## Arabidopsis thaliana SMC4, Structural maintenance of chromosomes protein 4

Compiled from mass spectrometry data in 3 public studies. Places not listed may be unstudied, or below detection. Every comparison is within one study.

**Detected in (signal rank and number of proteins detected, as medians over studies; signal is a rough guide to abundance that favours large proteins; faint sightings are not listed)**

  seedling [no. 2600 of 5400 (2 studies)]

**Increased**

  phosphate vs phosphate-starved [Arabidopsis thaliana suspension cell cultures]: 2.4-fold (n=4)
  phosphate vs phosphite [Arabidopsis thaliana suspension cell cultures]: 2-fold (n=4)

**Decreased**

  lon1-1 mutant vs wild type Col-0 [8-day-old dark-grown seedlings of Arabidopsis thaliana]: 2.2-fold (n=3)